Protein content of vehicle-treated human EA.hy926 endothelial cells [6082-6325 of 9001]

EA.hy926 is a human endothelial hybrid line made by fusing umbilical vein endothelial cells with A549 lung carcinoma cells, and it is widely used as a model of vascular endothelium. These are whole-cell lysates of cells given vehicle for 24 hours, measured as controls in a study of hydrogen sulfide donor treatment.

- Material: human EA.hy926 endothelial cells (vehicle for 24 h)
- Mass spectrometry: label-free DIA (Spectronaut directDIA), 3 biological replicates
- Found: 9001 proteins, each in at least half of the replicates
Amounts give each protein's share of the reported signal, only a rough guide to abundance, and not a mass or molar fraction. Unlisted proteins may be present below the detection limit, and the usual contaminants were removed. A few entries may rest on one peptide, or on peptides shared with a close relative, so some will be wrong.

Haloacid dehalogenase-like hydrolase domain-containing protein 2 (HDHD2): 9.4 ppm; Rho GTPase-activating protein SYDE2 (SYDE2): 9.4 ppm; Biotin--protein ligase (HLCS): 9.4 ppm; Delta(24)-sterol reductase (DHCR24): 9.4 ppm; [histone H3]-trimethyl-L-lysine(27) demethylase (KDM6A): 9.4 ppm; DNA-directed RNA polymerase III subunit RPC4 (POLR3D): 9.3 ppm; AP-3 complex subunit sigma-2 (AP3S2): 9.3 ppm; TBC1 domain family member 22B (TBC1D22B): 9.3 ppm; Leukocyte receptor cluster member 9 (LENG9): 9.3 ppm; AT-rich interactive domain-containing protein 4A (ARID4A): 9.3 ppm; Suppressor of IKBKE 1 (SIKE1): 9.3 ppm; cDNA FLJ76690, highly similar to Homo sapiens neuronal protein isoform a mRNA (A8KA33): 9.3 ppm; Retinoic acid receptor RXR-alpha (RXRA): 9.3 ppm; Mediator of RNA polymerase II transcription subunit 31 (MED31): 9.3 ppm; Low-density lipoprotein receptor-related protein 5 (LRP5): 9.3 ppm; Ribosomal protein S6 kinase alpha-5 (RPS6KA5): 9.3 ppm; Sestrin-1 (SESN1): 9.3 ppm; SH3 domain-binding protein 5-like (SH3BP5L): 9.3 ppm; Protein O-linked-mannose beta-1,4-N-acetylglucosaminyltransferase 2 (POMGNT2): 9.3 ppm; Catechol O-methyltransferase domain-containing protein 1 (COMTD1): 9.3 ppm; Myocyte-specific enhancer factor 2C (MEF2C): 9.3 ppm; Solute carrier family 11 member 2 (SLC11A2): 9.3 ppm; RNA-binding protein 6 (RBM6): 9.3 ppm.
E3 ubiquitin-protein ligase Hakai (CBLL1): 9.3 ppm; Transcription termination factor 4, mitochondrial (MTERF4): 9.2 ppm; Methyl-CpG-binding domain protein 3 (MBD3): 9.2 ppm; Isobutyryl-CoA dehydrogenase, mitochondrial (ACAD8): 9.2 ppm; Mitochondrial import receptor subunit TOM40B (TOMM40L): 9.2 ppm; BTB/POZ domain-containing protein 10 (BTBD10): 9.2 ppm; Regulator of nonsense transcripts 3B (UPF3B): 9.2 ppm; Receptor-interacting serine/threonine-protein kinase 2 (RIPK2): 9.2 ppm; RNA polymerase II-associated protein 1 (RPAP1): 9.2 ppm; Sentrin-specific protease 6 (SENP6): 9.2 ppm; BBSome complex member BBS1 (BBS1): 9.2 ppm; Protein N-lysine methyltransferase METTL21D (VCPKMT): 9.2 ppm; N-alpha-acetyltransferase 40 (NAA40): 9.2 ppm; Protein 4.1 (EPB41): 9.2 ppm; Chromatin-remodeling ATPase INO80 (INO80): 9.1 ppm; RELT-like protein 1 (RELL1): 9.1 ppm; Zinc finger FYVE domain-containing protein 1 (ZFYVE1): 9.1 ppm; Programmed cell death protein 7 (PDCD7): 9.1 ppm; Zinc finger protein 574 (ZNF574): 9.1 ppm; Mitogen-activated protein kinase 8 (MAPK8): 9.1 ppm; Spindlin interactor and repressor of chromatin-binding protein (SPINDOC): 9.1 ppm; G-protein coupled receptor 83 (GPR83): 9.1 ppm; NHL repeat-containing protein 3 (NHLRC3): 9.1 ppm.
Patatin-like phospholipase domain-containing protein 2 (PNPLA2): 9.1 ppm; Zinc finger protein 644 (ZNF644): 9.1 ppm; TP53-regulated inhibitor of apoptosis 1 (TRIAP1): 9.1 ppm; Protein DENND6A (DENND6A): 9.1 ppm; Syntaxin-binding protein 6 (STXBP6): 9.1 ppm; Amyloid-beta A4 precursor protein-binding family A member 3 (APBA3): 9.1 ppm; Translocator protein (TSPO): 9.1 ppm; Lysine-specific demethylase 9 (RSBN1): 9.1 ppm; EKC/KEOPS complex subunit GON7 (GON7): 9.1 ppm; N-acetylglucosamine-1-phosphodiester alpha-N-acetylglucosaminidase (NAGPA): 9.1 ppm; PPP2R1A-PPP2R2A-interacting phosphatase regulator 1 (PABIR1): 9.1 ppm, seen in 2 of 3; Aurora kinase A (AURKA): 9.1 ppm; OTU domain-containing protein 5 (OTUD5): 9 ppm; Guanine nucleotide-binding protein subunit alpha-12 (GNA12): 9 ppm; Alpha-N-acetylgalactosaminide alpha-2,6-sialyltransferase 3 (ST6GALNAC3): 9 ppm; SH3 domain and tetratricopeptide repeat-containing protein 1 (SH3TC1): 9 ppm; Ribonuclease T2 (RNASET2): 9 ppm; Transcription initiation factor TFIID subunit 1 (TAF1): 9 ppm; 28S rRNA (cytosine-C(5))-methyltransferase (NSUN5): 9 ppm; Bromodomain and PHD finger-containing protein 3 (BRPF3): 9 ppm; Iron-sulfur cluster co-chaperone protein HscB (HSCB): 9 ppm; Mediator of RNA polymerase II transcription subunit 4 (MED4): 9 ppm; Retinoic acid receptor beta (RARB): 9 ppm.
Phospholipid-transporting ATPase IF (ATP11B): 9 ppm; BBSome complex member BBS5 (BBS5): 9 ppm; Thioredoxin, mitochondrial (TXN2): 9 ppm; PDZ domain-containing protein 8 (PDZD8): 9 ppm; StAR-related lipid transfer protein 3 (STARD3): 9 ppm; CWF19-like protein 2 (CWF19L2): 9 ppm; Phosphatidylserine synthase 1 (PTDSS1): 9 ppm; Breast cancer metastasis-suppressor 1 (BRMS1): 9 ppm; Ephrin-B1 (EFNB1): 9 ppm; Protein yippee-like 5 (YPEL5): 9 ppm; WD repeat-containing protein 20 (WDR20): 9 ppm; 52 kDa repressor of the inhibitor of the protein kinase (THAP12): 9 ppm; Roquin-2 (RC3H2): 9 ppm; Palmitoyltransferase ZDHHC3 (ZDHHC3): 9 ppm; U40 (U40): 8.9 ppm; HMG domain-containing protein 4 (HMGXB4): 8.9 ppm; Rho GTPase-activating protein 11A (ARHGAP11A): 8.9 ppm; BAG family molecular chaperone regulator 4 (BAG4): 8.9 ppm; Plasma membrane ascorbate-dependent reductase CYBRD1 (CYBRD1): 8.9 ppm; Guanine nucleotide exchange protein SMCR8 (SMCR8): 8.9 ppm; Vacuolar protein sorting-associated protein 8 homolog (VPS8): 8.9 ppm; Protein Jade-3 (JADE3): 8.9 ppm; Tight junction-associated protein 1 (TJAP1): 8.9 ppm.
Myc proto-oncogene protein (B4E1N7): 8.9 ppm; S-phase kinase-associated protein 2 (SKP2): 8.9 ppm; Unconventional myosin-Vb (MYO5B): 8.9 ppm; Protein misato homolog 1 (MSTO1): 8.9 ppm; E3 ubiquitin-protein ligase synoviolin (SYVN1): 8.9 ppm; GPI alpha-1,4-mannosyltransferase I, catalytic subunit (PIGM): 8.9 ppm; Bromodomain-containing protein 2 (BRD2): 8.9 ppm; Glucose-fructose oxidoreductase domain-containing protein 2 (GFOD2): 8.9 ppm; Protein zyg-11 homolog B (ZYG11B): 8.9 ppm; Ankyrin repeat and SOCS box protein 6 (ASB6): 8.9 ppm; UPF0561 protein C2orf68 (C2orf68): 8.9 ppm; Cell division cycle-associated protein 2 (CDCA2): 8.9 ppm; Serine/threonine-protein phosphatase 2A 56 kDa regulatory subunit beta isoform (PPP2R5B): 8.9 ppm; Small ribosomal subunit protein uS3m (MRPS24): 8.8 ppm; Rho guanine nucleotide exchange factor 26 (ARHGEF26): 8.8 ppm; Transmembrane protein 222 (TMEM222): 8.8 ppm; ICOS ligand (ICOSLG): 8.8 ppm; Phospholipid-transporting ATPase ID (ATP8B2): 8.8 ppm; Ras-related C3 botulinum toxin substrate 2 (RAC2): 8.8 ppm; Heme-binding protein 2 (HEBP2): 8.8 ppm; E3 ubiquitin-protein ligase RNF34 (RNF34): 8.8 ppm; Inositol polyphosphate-4-phosphatase type I A (INPP4A): 8.8 ppm; Katanin p80 WD40 repeat-containing subunit B1 (KATNB1): 8.8 ppm.
LanC-like protein 2 (LANCL2): 8.8 ppm; Bridge-like lipid transfer protein family member 2 (BLTP2): 8.8 ppm; Sodium-dependent multivitamin transporter (SLC5A6): 8.8 ppm; V-type proton ATPase subunit D (ATP6V1D): 8.8 ppm; Structure-specific endonuclease subunit EME1 (EME1): 8.8 ppm; Adenylate kinase isoenzyme 6 (AK6): 8.8 ppm; E2F-associated phosphoprotein (EAPP): 8.8 ppm; CMP-sialic acid transporter (SLC35A1): 8.8 ppm; Mediator of RNA polymerase II transcription subunit 10 (MED10): 8.8 ppm; Zinc finger protein 689 (ZNF689): 8.8 ppm; cDNA FLJ60152, highly similar to Zinc finger protein 295 (B4DTN6): 8.8 ppm; N(6)-adenosine-methyltransferase non-catalytic subunit METTL14 (METTL14): 8.8 ppm; Twinkle mtDNA helicase (TWNK): 8.8 ppm; N-acetylated-alpha-linked acidic dipeptidase 2 (NAALAD2): 8.8 ppm; NFATC2-interacting protein (NFATC2IP): 8.7 ppm; RNA helicase (A0A1U9X7L6): 8.7 ppm, seen in 2 of 3; Mitochondrial coenzyme A diphosphatase NUDT8 (NUDT8): 8.7 ppm; Interleukin-27 subunit beta (EBI3): 8.7 ppm; F-box/LRR-repeat protein 3 (FBXL3): 8.7 ppm; Zinc finger protein 629 (ZNF629): 8.7 ppm; Ran-binding protein 6 (RANBP6): 8.7 ppm; Nectin-1 (NECTIN1): 8.7 ppm; Tectonic-2 (TCTN2): 8.7 ppm.
Kelch-like protein 9 (KLHL9): 8.7 ppm; CCR4-NOT transcription complex subunit 4 (CNOT4): 8.7 ppm; Intraflagellar transport protein 122 homolog (IFT122): 8.7 ppm; E3 ubiquitin-protein ligase TRIM41 (TRIM41): 8.7 ppm; WD repeat-containing protein 35 (WDR35): 8.7 ppm; Retroelement silencing factor 1 (RESF1): 8.7 ppm; Choline kinase alpha (CHKA): 8.7 ppm; Magnesium transporter NIPA1 (NIPA1): 8.7 ppm; Zinc finger protein 8 (ZNF8): 8.7 ppm; Gamma-tubulin complex component 4 (TUBGCP4): 8.7 ppm; Sentrin-specific protease 7 (SENP7): 8.7 ppm; Prostaglandin reductase 3 (PTGR3): 8.6 ppm; CST complex subunit CTC1 (CTC1): 8.6 ppm; Kinesin-like protein KIF20B (KIF20B): 8.6 ppm; Pygopus homolog 2 (PYGO2): 8.6 ppm; Tyrosine-protein kinase Fyn (FYN): 8.6 ppm; B-cell CLL/lymphoma 7 protein family member A (BCL7A): 8.6 ppm; WD repeat-containing protein 5B (WDR5B): 8.6 ppm; Microtubule nucleation factor SSNA1 (SSNA1): 8.6 ppm; Sodium-coupled neutral amino acid transporter 7 (SLC38A7): 8.6 ppm; Mitotic checkpoint serine/threonine-protein kinase BUB1 (BUB1): 8.6 ppm; Vesicle-associated membrane protein 3 (VAMP3): 8.6 ppm; Nectin-3 (NECTIN3): 8.6 ppm.
Transmembrane protein 51 (TMEM51): 8.6 ppm; Protein CASC3 (CASC3): 8.6 ppm; Protein ELFN1 (ELFN1): 8.6 ppm; Guanine nucleotide-binding protein G(I)/G(S)/G(O) subunit gamma-11 (GNG11): 8.6 ppm; cDNA FLJ10953 fis, clone PLACE1000380, highly similar to Zinc finger CCCH domain-containing protein 13 (B3KMG8): 8.6 ppm; Transcription factor Dp-1 (TFDP1): 8.6 ppm; Myocardin (MYOCD): 8.6 ppm; Centromere protein U (CENPU): 8.6 ppm; DNA repair protein complementing XP-A cells (XPA): 8.6 ppm; Tetratricopeptide repeat protein 14 (TTC14): 8.6 ppm; Optineurin (OPTN): 8.5 ppm; cDNA FLJ58111, highly similar to Plexin-D1 (B4DRU3): 8.5 ppm; Ubiquinol-cytochrome c reductase complex assembly factor 2 (UQCC2): 8.5 ppm; Non-lysosomal glucosylceramidase (GBA2): 8.5 ppm; Transformer-2 protein homolog beta (TRA2B): 8.5 ppm; Beta-enolase (ENO3): 8.5 ppm; Protein FAM90A26 (FAM90A26): 8.5 ppm; Menin (Q9UE24): 8.5 ppm; Metal transporter CNNM3 (CNNM3): 8.5 ppm; GDNF-inducible zinc finger protein 1 (GZF1): 8.5 ppm; Porphobilinogen deaminase (HMBS): 8.5 ppm; 3-oxoacyl-[acyl-carrier-protein] reductase (CBR4): 8.5 ppm; Selenoprotein F (SELENOF): 8.5 ppm.
Protein Mis18-alpha (MIS18A): 8.5 ppm; Coiled-coil domain-containing protein 117 (CCDC117): 8.5 ppm; AP-5 complex subunit beta-1 (AP5B1): 8.5 ppm; Alpha-ketoglutarate-dependent dioxygenase alkB homolog 7, mitochondrial (ALKBH7): 8.5 ppm; Elongator complex protein 6 (ELP6): 8.5 ppm; Estradiol 17-beta-dehydrogenase 11 (HSD17B11): 8.5 ppm; Sulfotransferase 1B1 (SULT1B1): 8.5 ppm; Sodium channel protein type 9 subunit alpha (SCN9A): 8.5 ppm; Coiled-coil domain-containing protein 137 (CCDC137): 8.5 ppm; T-cell surface glycoprotein CD3 zeta chain (CD247): 8.5 ppm; Securin (PTTG1/PTTG2): 8.5 ppm; Valine--tRNA ligase (A0A1U9X9C7): 8.4 ppm; Man(5)GlcNAc(2)-PP-dolichol translocation protein RFT1 (RFT1): 8.4 ppm; Zinc finger matrin-type protein 5 (ZMAT5): 8.4 ppm; Protein NipSnap homolog 1 (NIPSNAP1): 8.4 ppm; E3 ubiquitin-protein ligase RNF170 (RNF170): 8.4 ppm; thioredoxin-disulfide reductase (Q59ET7): 8.4 ppm; Activated CDC42 kinase 1 (TNK2): 8.4 ppm; LIM domain-containing protein ajuba (AJUBA): 8.4 ppm; Zinc finger protein 830 (B2RDT9): 8.4 ppm; Caspase-3 (CASP3): 8.4 ppm; Tumor necrosis factor receptor superfamily member 6 (FAS): 8.4 ppm; Progesterone-induced-blocking factor 1 (PIBF1): 8.4 ppm.
Kinesin-like protein KIF18A (KIF18A): 8.4 ppm; Myotubularin-related protein 10 (MTMR10): 8.4 ppm; PP8675 (Q71RA7): 8.4 ppm; BEN domain-containing protein 3 (BEND3): 8.4 ppm; Centrosomal protein of 112 kDa (CEP112): 8.4 ppm; Cathepsin B (Q6LAF9): 8.4 ppm; Transmembrane protein 250 (TMEM250): 8.4 ppm; tRNA N(3)-cytidine methyltransferase METTL8, mitochondrial (METTL8): 8.4 ppm; Protein YAE1 homolog (YAE1): 8.4 ppm; Myotubularin-related protein 13 (SBF2): 8.4 ppm; DCN1-like protein 4 (DCUN1D4): 8.4 ppm; Polycomb group RING finger protein 6 (PCGF6): 8.4 ppm; ATP-dependent DNA helicase Q4 (RECQL4): 8.4 ppm; Phosphomannomutase 1 (PMM1): 8.4 ppm; Ras-related protein Rab-39A (RAB39A): 8.4 ppm; Actin, gamma-enteric smooth muscle (ACTG2): 8.4 ppm; Sorting nexin-19 (SNX19): 8.4 ppm; Sprouty-related, EVH1 domain-containing protein 2 (SPRED2): 8.4 ppm; Coiled-coil domain-containing protein 174 (CCDC174): 8.4 ppm; DnaJ homolog subfamily B member 2 (DNAJB2): 8.3 ppm; Inositol polyphosphate-5-phosphatase A (INPP5A): 8.3 ppm; Protein DOP1B (DOP1B): 8.3 ppm; Sororin (CDCA5): 8.3 ppm.
Staphylococcal nuclease domain-containing protein (B4E299): 8.3 ppm; Uncharacterized protein KIAA1143 (KIAA1143): 8.3 ppm; Discoidin, CUB and LCCL domain-containing protein 1 (DCBLD1): 8.3 ppm; DNA topoisomerase 3-alpha (TOP3A): 8.3 ppm; BTB/POZ domain-containing protein 2 (BTBD2): 8.3 ppm; Kelch repeat and BTB domain-containing protein 11 (KBTBD11): 8.3 ppm; cDNA FLJ58307, moderately similar to Protein MICAL-2 (B4DYS3): 8.3 ppm; Synaptosomal-associated protein 47 (SNAP47): 8.3 ppm; Basal cell adhesion molecule (BCAM): 8.3 ppm; RING finger protein 24 (RNF24): 8.3 ppm; Bifunctional 3'-5' exonuclease/ATP-dependent helicase WRN (WRN): 8.3 ppm; GPI ethanolamine phosphate transferase 3, catalytic subunit (PIGO): 8.3 ppm; CREB-regulated transcription coactivator 3 (CRTC3): 8.3 ppm; Rho guanine nucleotide exchange factor 17 (ARHGEF17): 8.3 ppm.